CHLRE_08g378850v5, ribose-phosphate diphosphokinase, Chlamydomonas reinhardtii

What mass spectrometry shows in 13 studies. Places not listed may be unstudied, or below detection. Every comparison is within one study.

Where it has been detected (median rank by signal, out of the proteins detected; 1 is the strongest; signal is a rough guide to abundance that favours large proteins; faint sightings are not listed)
cultured cells — rank 1200 of 2600 (11 studies, middle half 1100 to 1400)

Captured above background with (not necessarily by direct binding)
HA-tagged uS3 pull-down (chloramphenicol) vs wild-type untagged control pull-down, in anti-HA pull-downs from Chlamydomonas reinhardtii cells: 8.5x (n=3)
uL5c-HA pull-down vs untagged control, both after 15 min at 40 °C, in anti-HA pull-downs of plastid ribosomes (uL5c-HA) from Chlamydomonas reinhardtii CC-1690 cells vs anti-HA pull-downs from Chlamydomonas reinhardtii CC-1690 cells without HA-tagged protein: 9.4x (n=3)
uL5c-HA pull-down vs untagged control, both after 180 min at 40 °C, in anti-HA pull-downs of plastid ribosomes (uL5c-HA) from Chlamydomonas reinhardtii CC-1690 cells vs anti-HA pull-downs from Chlamydomonas reinhardtii CC-1690 cells without HA-tagged protein: 44x (n=3)